## Amino acids and related amines in blood plasma of sedentary adult male F344 rats

Six-month-old male Fischer 344 rats were kept as sedentary controls in an endurance exercise study, sitting on a stationary treadmill on the same schedule as trained animals for eight weeks. Their blood plasma was deproteinized and amino acids and related amines were measured by targeted LC-MS/MS with isotope-labelled internal standards.

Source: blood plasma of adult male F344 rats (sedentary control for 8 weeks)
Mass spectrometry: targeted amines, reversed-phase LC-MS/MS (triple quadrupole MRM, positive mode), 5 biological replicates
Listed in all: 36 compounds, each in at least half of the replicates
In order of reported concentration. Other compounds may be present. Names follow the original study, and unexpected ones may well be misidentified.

Glutamine
Alanine
Lysine
Serine
Valine
Glycine
Threonine
Leucine
Proline
Tryptophan
Taurine
Isoleucine
Glutamic acid
Histidine
Asparagine
Arginine
Citrulline
Tyrosine
Phenylalanine
Ornithine
Methionine
Hydroxyproline
Cysteine
1-Methylhistidine
Sarcosine
Ethanolamine
Phosphoethanolamine
2-Aminobutyric acid
Aspartic acid
3-Methylhistidine
Cystathionine
2-Aminoadipic acid
Anserine
4-Aminobutyric acid
Carnosine
Hydroxylysine

Glutamine dominates, with alanine and lysine next; the high levels of glutamine and alanine fit their roles as major inter-organ carriers of nitrogen. Urea-cycle intermediates citrulline, arginine and ornithine are all readily detected, while hydroxylysine and carnosine are near the bottom of the list.